Title: JEQ12_009071, Transitional endoplasmic reticulum ATPase, Ovis aries

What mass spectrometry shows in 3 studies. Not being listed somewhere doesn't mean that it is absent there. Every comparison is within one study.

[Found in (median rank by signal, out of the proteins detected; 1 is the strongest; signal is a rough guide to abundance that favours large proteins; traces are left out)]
lymphatic muscle cells [no. 32 of 770 (1 study)]
sperm [no. 43 of 580 (1 study)]

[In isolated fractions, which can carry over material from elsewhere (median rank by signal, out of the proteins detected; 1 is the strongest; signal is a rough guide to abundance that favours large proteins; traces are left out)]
amniotic epithelial cells, culture medium [no. 230 of 2400 (1 study)]
amniotic epithelial cells, microvesicle-depleted culture medium [no. 250 of 2100 (1 study)]